Title: Ccdc68 (Coiled-coil domain-containing protein 68) in Mus musculus [Q8BVC4]

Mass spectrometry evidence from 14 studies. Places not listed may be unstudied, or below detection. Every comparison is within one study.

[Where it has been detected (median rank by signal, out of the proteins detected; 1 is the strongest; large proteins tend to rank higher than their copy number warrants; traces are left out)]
pancreatic cancer cells; no. 3300 of 7100 (1 study)
colon epithelial cells; no. 3500 of 7300 (2 studies, 2500 to 4400)
lung; no. 3500 of 6600 (8 studies, middle half 3100 to 5000)
colon epithelium (Mus musculus with Citrobacter rodentium); no. 3800 of 6300 (1 study)
large intestine; no. 4900 of 7300 (1 study)

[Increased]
C. rodentium-attached vs non-attached cells, wild-type infection at 6 dpi, in EpCAM+ colonic epithelial cells sorted from distal colon of C57BL/6 mice: 1.7× (n=3)
C. rodentium-attached vs non-attached cells, CRM12 infection at 6 dpi, in EpCAM+ colonic epithelial cells sorted from distal colon of C57BL/6 mice: 1.5× (n=3)

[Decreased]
Foxn1 overexpression vs GFP control, both in normoxia, in cultured mouse keratinocytes co-cultured with dermal fibroblasts: 6.8×
bleomycin-induced fibrosis at day 28 vs healthy day 0, in lung tissue of mice: 1.8× (n=4)